## CELE_T27A10.6 Uncharacterized protein, Caenorhabditis elegans [Q22822]

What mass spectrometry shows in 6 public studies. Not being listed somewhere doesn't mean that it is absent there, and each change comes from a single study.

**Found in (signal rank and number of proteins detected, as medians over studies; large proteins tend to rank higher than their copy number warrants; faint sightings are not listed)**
  young adult [no. 2200 of 5200 (2 studies, 1900 to 2500)]
  larva [no. 2000 of 3300 (1 study)]
  whole animal [no. 2700 of 5200 (2 studies, 1900 to 3500)]

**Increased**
  L3 larvae (exiting dauer) vs dauer larvae [whole daf-2(e1370) mutant Caenorhabditis elegans larvae]: quantified only in L3 larva (n=3)
  metformin (100 mM) vs untreated, in wild-type worms [whole wild-type Caenorhabditis elegans worms grown on E. coli]: 1.8x (n=3)

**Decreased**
  cisplatin (300 ug/ml, 6 h) vs untreated [1-day-old adult Caenorhabditis elegans wild-type worms]: 3.2x (n=4)
  cisplatin (300 ug/ml, 6 h) vs untreated, in sek-1 mutants [1-day-old adult Caenorhabditis elegans sek-1 mutant worms]: 1.6x (n=4)